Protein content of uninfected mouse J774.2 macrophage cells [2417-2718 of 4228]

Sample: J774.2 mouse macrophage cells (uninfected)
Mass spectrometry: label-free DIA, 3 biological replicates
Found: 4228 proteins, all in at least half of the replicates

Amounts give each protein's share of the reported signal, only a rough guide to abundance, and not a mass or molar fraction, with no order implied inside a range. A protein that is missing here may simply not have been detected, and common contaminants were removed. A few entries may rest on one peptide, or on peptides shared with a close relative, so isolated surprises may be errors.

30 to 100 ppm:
Abcc3 ATP-binding cassette sub-family C member 3
Abhd11 sn-1-specific diacylglycerol lipase ABHD11
Acad8 Isobutyryl-CoA dehydrogenase, mitochondrial
Acss2 Acetyl-coenzyme A synthetase, cytoplasmic
Adam17 Disintegrin and metalloproteinase domain-containing protein 17
Adam9 Disintegrin and metalloproteinase domain-containing protein 9
Adgre1 Adhesion G protein-coupled receptor E1
Ado 2-aminoethanethiol dioxygenase
Agfg1 Arf-GAP domain and FG repeat-containing protein 1
Ago2 Protein argonaute-2
Alad Delta-aminolevulinic acid dehydratase
Arap3 Arf-GAP with Rho-GAP domain, ANK repeat and PH domain-containing protein 3
Arf4 ADP-ribosylation factor 4
Arhgap27 Rho GTPase-activating protein 27
Arhgap30 Rho GTPase-activating protein 30
Arih1 E3 ubiquitin-protein ligase ARIH1
Arl6ip1 ADP-ribosylation factor-like protein 6-interacting protein 1
Atg3 Ubiquitin-like-conjugating enzyme ATG3
Atp13a1 Endoplasmic reticulum transmembrane helix translocase
Atp1a4 Sodium/potassium-transporting ATPase subunit alpha-4
Auh Methylglutaconyl-CoA hydratase, mitochondrial
Bcap29 B-cell receptor-associated protein 29
Bud31 Protein BUD31 homolog
C3ar1 C3a anaphylatoxin chemotactic receptor
Ca13 Carbonic anhydrase 13
Carhsp1 Calcium-regulated heat stable protein 1
Ccdc124 Coiled-coil domain-containing protein 124
Ccdc47 PAT complex subunit CCDC47
Ccdc9 Coiled-coil domain-containing protein 9
Ccdc93 Coiled-coil domain-containing protein 93
Ccdc97 Coiled-coil domain-containing protein 97
Ccl9 C-C motif chemokine 9
Ccnb1 G2/mitotic-specific cyclin-B1
Cct6b T-complex protein 1 subunit zeta-2
Cd47 Leukocyte surface antigen CD47
Cd5 T-cell surface glycoprotein CD5
Cdk18 Cyclin-dependent kinase 18
Chaf1a Chromatin assembly factor 1 subunit A
Chchd6 MICOS complex subunit Mic25
Chp1 Calcineurin B homologous protein 1
Ckap2 Cytoskeleton-associated protein 2
Ckap4 Cytoskeleton-associated protein 4
Clec7a C-type lectin domain family 7 member A
Clpb Mitochondrial disaggregase
Cnn2 Calponin-2
Cnpy4 Protein canopy homolog 4
Commd3 COMM domain-containing protein 3
Commd9 COMM domain-containing protein 9
Comtd1 Catechol O-methyltransferase domain-containing protein 1
Cops7a COP9 signalosome complex subunit 7a
Cops7b COP9 signalosome complex subunit 7b
Cpox Oxygen-dependent coproporphyrinogen-III oxidase, mitochondrial
Creld2 Protein disulfide isomerase Creld2
Crlf3 Cytokine receptor-like factor 3
Crnkl1 Crooked neck-like protein 1
Cstf1 Cleavage stimulation factor subunit 1
Cul4a Cullin-4A
Cwc15 Spliceosome-associated protein CWC15 homolog
Cwf19l1 CWF19-like protein 1
Cyb5r1 NADH-cytochrome b5 reductase 1
Cyp20a1 Cytochrome P450 20A1
Dcaf8 DDB1- and CUL4-associated factor 8
Dctn3 Dynactin subunit 3
Dctn4 Dynactin subunit 4
Dcun1d1 DCN1-like protein 1
Ddx20 Probable ATP-dependent RNA helicase DDX20
Ddx56 Probable ATP-dependent RNA helicase DDX56
Derl1 Derlin-1
Dhrs1 Dehydrogenase/reductase SDR family member 1
Dhx36 ATP-dependent DNA/RNA helicase DHX36
Dnaaf10 Dynein axonemal assembly factor 10
Dnajc10 DnaJ homolog subfamily C member 10
Dnph1 5-hydroxymethyl-dUMP N-hydrolase
Dock1 Dedicator of cytokinesis protein 1
Dohh Deoxyhypusine hydroxylase
Dpf2 Zinc finger protein ubi-d4
Edc3 Enhancer of mRNA-decapping protein 3
Eif1 Eukaryotic translation initiation factor 1
Eif2b1 Translation initiation factor eIF2B subunit alpha
Eif2b5 Translation initiation factor eIF2B subunit epsilon
Epn1 Epsin-1
Exoc4 Exocyst complex component 4
Exosc1 Exosome complex component CSL4
Fam111a Serine protease FAM111A
Fdft1 Squalene synthase
Fuom Fucose mutarotase
Gak Cyclin-G-associated kinase
Galk2 N-acetylgalactosamine kinase
Galnt2 Polypeptide N-acetylgalactosaminyltransferase 2
Get4 Golgi to ER traffic protein 4 homolog
Gga1 ADP-ribosylation factor-binding protein GGA1
Gins4 DNA replication complex GINS protein SLD5
Glipr1 Glioma pathogenesis-related protein 1
Glrx5 Glutaredoxin-related protein 5, mitochondrial
Gmds GDP-mannose 4,6 dehydratase
Gmppa Mannose-1-phosphate guanylyltransferase regulatory subunit alpha
Gnai3 Guanine nucleotide-binding protein G(i) subunit alpha-3
Golga7 Golgin subfamily A member 7
Gpaa1 GPI-anchor transamidase component GPAA1
Gpatch1 G patch domain-containing protein 1
Gss Glutathione synthetase
Guk1 Guanylate kinase
H2ac21 Histone H2A type 2-B
Hacd3 Very-long-chain (3R)-3-hydroxyacyl-CoA dehydratase 3
Hagh Hydroxyacylglutathione hydrolase, mitochondrial
Hdhd2 Haloacid dehalogenase-like hydrolase domain-containing protein 2
Hibch 3-hydroxyisobutyryl-CoA hydrolase, mitochondrial
Hikeshi Protein Hikeshi
Hip1 Huntingtin-interacting protein 1
Hsd17b8 (3R)-3-hydroxyacyl-CoA dehydrogenase
Icam1 Intercellular adhesion molecule 1
Ift22 Intraflagellar transport protein 22 homolog
Igsf8 Immunoglobulin superfamily member 8
Inpp1 Inositol polyphosphate 1-phosphatase
Ints3 Integrator complex subunit 3
Irag2 Inositol 1,4,5-triphosphate receptor associated 2
Isy1 Pre-mRNA-splicing factor ISY1 homolog
Itgav Integrin alpha-V
Kdm1a Lysine-specific histone demethylase 1A
Kpna1 Importin subunit alpha-5
Lhpp Phospholysine phosphohistidine inorganic pyrophosphate phosphatase
Lrrfip2 Leucine-rich repeat flightless-interacting protein 2
Lyz2 Lysozyme C-2
Magt1 Dolichyl-diphosphooligosaccharide--protein glycosyltransferase subunit MAGT1
Marchf5 E3 ubiquitin-protein ligase MARCHF5
Mbd3 Methyl-CpG-binding domain protein 3
Mcub Calcium uniporter regulatory subunit MCUb, mitochondrial
Mecr Enoyl-[acyl-carrier-protein] reductase, mitochondrial
Mef2c Myocyte-specific enhancer factor 2C
Mettl1 tRNA (guanine-N(7)-)-methyltransferase
Mettl16 RNA N(6)-adenosine-methyltransferase METTL16
Mia2 Melanoma inhibitory activity protein 2
Mix23 Protein MIX23
Morf4l1 Mortality factor 4-like protein 1
Mphosph10 U3 small nucleolar ribonucleoprotein protein MPP10
Mre11 Double-strand break repair protein MRE11
Mrpl1 Large ribosomal subunit protein uL1m
Mrpl13 Large ribosomal subunit protein uL13m
Mrpl22 Large ribosomal subunit protein uL22m
Mrpl24 Large ribosomal subunit protein uL24m
Mrpl27 Large ribosomal subunit protein bL27m
Mrpl41 Large ribosomal subunit protein mL41
Mrpl44 Large ribosomal subunit protein mL44
Mrpl49 Large ribosomal subunit protein mL49
Mrpl55 Large ribosomal subunit protein mL55
Mrpl9 Large ribosomal subunit protein bL9m
Mrps10 Small ribosomal subunit protein uS10m
Mrps14 Small ribosomal subunit protein uS14m
Mrps18b Small ribosomal subunit protein mS40
Mrps25 Small ribosomal subunit protein mS25
Mrps27 Small ribosomal subunit protein mS27
Mrps33 Small ribosomal subunit protein mS33
Mrps35 Small ribosomal subunit protein mS35
Mrps6 Small ribosomal subunit protein bS6m
Mt2 Metallothionein-2
Naxd ATP-dependent (S)-NAD(P)H-hydrate dehydratase
Nbeal2 Neurobeachin-like protein 2
Ndc1 Nucleoporin NDC1
Ndufb1 NADH dehydrogenase [ubiquinone] 1 beta subcomplex subunit 1
Ndufv2 NADH dehydrogenase [ubiquinone] flavoprotein 2, mitochondrial
Nelfb Negative elongation factor B
Nfkbib NF-kappa-B inhibitor beta
Nherf1 Na(+)/H(+) exchange regulatory cofactor NHE-RF1
Nhlrc2 NHL repeat-containing protein 2
Nkap NF-kappa-B-activating protein
Nmt2 Glycylpeptide N-tetradecanoyltransferase 2
Nop16 Nucleolar protein 16
Nop53 Ribosome biogenesis protein NOP53
Npc2 NPC intracellular cholesterol transporter 2
Nras GTPase NRas
Nsa2 Ribosome biogenesis protein NSA2 homolog
Nt5dc1 5'-nucleotidase domain-containing protein 1
Nucks1 Nuclear ubiquitous casein and cyclin-dependent kinase substrate 1
Nudcd3 NudC domain-containing protein 3
Nup188 Nucleoporin NUP188
Nup35 Nucleoporin NUP35
Nup54 Nuclear pore complex protein Nup54
Nusap1 Nucleolar and spindle-associated protein 1
Nvl Nuclear valosin-containing protein-like
Ogfr Opioid growth factor receptor
Otud6b Deubiquitinase OTUD6B
Paf1 RNA polymerase II-associated factor 1 homolog
Parp14 Protein mono-ADP-ribosyltransferase PARP14
Pcmt1 Protein-L-isoaspartate(D-aspartate) O-methyltransferase
Pcyox1l Prenylcysteine oxidase 1-like
Pdxk Pyridoxal kinase
Phf6 PHD finger protein 6
Plcb2 1-phosphatidylinositol 4,5-bisphosphate phosphodiesterase beta-2
Plekha2 Pleckstrin homology domain-containing family A member 2
Plk1 Serine/threonine-protein kinase PLK1
Plod1 Procollagen-lysine,2-oxoglutarate 5-dioxygenase 1
Plrg1 Pleiotropic regulator 1
Pold3 DNA polymerase delta subunit 3
Pole2 DNA polymerase epsilon subunit 2
Polr2c DNA-directed RNA polymerase II subunit RPB3
Polr2h DNA-directed RNA polymerases I, II, and III subunit RPABC3
Polr2l DNA-directed RNA polymerases I, II, and III subunit RPABC5
Ppan Suppressor of SWI4 1 homolog
Ppp1r12a Protein phosphatase 1 regulatory subunit 12A
Ppp2r5a Serine/threonine-protein phosphatase 2A 56 kDa regulatory subunit alpha isoform
Prkaa1 5'-AMP-activated protein kinase catalytic subunit alpha-1
Prkab1 5'-AMP-activated protein kinase subunit beta-1
Psmd10 26S proteasome non-ATPase regulatory subunit 10
Pter N-acetyltaurine hydrolase
Ptgs2 Prostaglandin G/H synthase 2
Pum2 Pumilio homolog 2
Q3TQI7 Splicing factor C9orf78 homolog
Q9D937 Uncharacterized protein C11orf98 homolog
Rab9a Ras-related protein Rab-9A
Raf1 RAF proto-oncogene serine/threonine-protein kinase
Rbm47 RNA-binding protein 47
Rcor1 REST corepressor 1
Rfk Riboflavin kinase
Ripk1 Receptor-interacting serine/threonine-protein kinase 1
Rnaseh2a Ribonuclease H2 subunit A
Rpap3 RNA polymerase II-associated protein 3
Rpia Ribose-5-phosphate isomerase
Rprd2 Regulation of nuclear pre-mRNA domain-containing protein 2
Rps19bp1 Active regulator of SIRT1
Rras Ras-related protein R-Ras
Rtf1 RNA polymerase-associated protein RTF1 homolog
S100a1 Protein S100-A1
Sacm1l Phosphatidylinositol-3-phosphatase SAC1
Scaf8/Scaf4 SR-related and CTD-associated factor 8
Scyl1 N-terminal kinase-like protein
Sdhd Succinate dehydrogenase [ubiquinone] cytochrome b small subunit, mitochondrial
Sec63 Translocation protein SEC63 homolog
Senp3 Sentrin-specific protease 3
Sfr1 Swi5-dependent recombination DNA repair protein 1 homolog
Sfxn3 Sideroflexin-3
Slc25a20 Mitochondrial carnitine/acylcarnitine carrier protein
Slc25a22 Mitochondrial glutamate carrier 1
Slc27a1 Long-chain fatty acid transport protein 1
Slc30a7 Zinc transporter 7
Slc35b2 Adenosine 3'-phospho 5'-phosphosulfate transporter 1
Slc37a2 Glucose-6-phosphate exchanger SLC37A2
Smad1 Mothers against decapentaplegic homolog 1
Smarcc2 SWI/SNF complex subunit SMARCC2
Smn1 Survival motor neuron protein
Snrnp27 U4/U6.U5 small nuclear ribonucleoprotein 27 kDa protein
Sp100 Nuclear autoantigen Sp-100
Sptlc1 Serine palmitoyltransferase 1
Srp19 Signal recognition particle 19 kDa protein
Srxn1 Sulfiredoxin-1
Ssu72 RNA polymerase II subunit A C-terminal domain phosphatase SSU72
St3gal5 Lactosylceramide alpha-2,3-sialyltransferase
Sting1 Stimulator of interferon genes protein
Stk3 Serine/threonine-protein kinase 3
Stk38 Serine/threonine-protein kinase 38
Strn3 Striatin-3
Stt3b Dolichyl-diphosphooligosaccharide--protein glycosyltransferase subunit STT3B
Stub1 E3 ubiquitin-protein ligase CHIP
Syap1 Synapse-associated protein 1
Sympk Symplekin
Syne1 Nesprin-1
Synj2bp Synaptojanin-2-binding protein
Szrd1 SUZ RNA-binding domain-containing
Tbc1d23 TBC1 domain family member 23
Tbcd Tubulin-specific chaperone D
Tfip11 Tuftelin-interacting protein 11
Thada tRNA (32-2'-O)-methyltransferase regulator THADA
Thoc3 THO complex subunit 3
Timm10 Mitochondrial import inner membrane translocase subunit Tim10
Timm17a Mitochondrial import inner membrane translocase subunit Tim17-A
Tiprl TIP41-like protein
Tmed4 Transmembrane emp24 domain-containing protein 4
Tmem214 Transmembrane protein 214
Tmem256 Transmembrane protein 256
Tmem258 Dolichyl-diphosphooligosaccharide--protein glycosyltransferase subunit TMEM258
Tmem33 Transmembrane protein 33
Tnpo3 Transportin-3
Tor3a Torsin-3A
Trmt6 tRNA (adenine(58)-N(1))-methyltransferase non-catalytic subunit TRM6
Tsg101 Tumor susceptibility gene 101 protein
Ttc33 Tetratricopeptide repeat protein 33
Ttf2 Transcription termination factor 2
Tubb2a Tubulin beta-2A chain
Txn2 Thioredoxin, mitochondrial
Txndc9 Thioredoxin domain-containing protein 9
Tyms Thymidylate synthase
Uba5 Ubiquitin-like modifier-activating enzyme 5
Ube2l6 Ubiquitin/ISG15-conjugating enzyme E2 L6
Ubl5 Ubiquitin-like protein 5
Ubxn4 UBX domain-containing protein 4
Unc93b1 Protein unc-93 homolog B1
Usp47 Ubiquitin carboxyl-terminal hydrolase 47
Utp20 Small subunit processome component 20 homolog
Vamp7 Vesicle-associated membrane protein 7
Vps16 Vacuolar protein sorting-associated protein 16 homolog
Vps4a Vacuolar protein sorting-associated protein 4A
Washc1 WASH complex subunit 1
Washc4 WASH complex subunit 4
Wbp2 WW domain-binding protein 2
Wdr46 WD repeat-containing protein 46
Wipi2 WD repeat domain phosphoinositide-interacting protein 2
Wtap Pre-mRNA-splicing regulator WTAP
Xaf1 XIAP-associated factor 1
Yipf3 Protein YIPF3
Zbtb8os Protein archease
Zc3h18 Zinc finger CCCH domain-containing protein 18
Znf622 Cytoplasmic 60S subunit biogenesis factor ZNF622
Znhit6 Box C/D snoRNA protein 1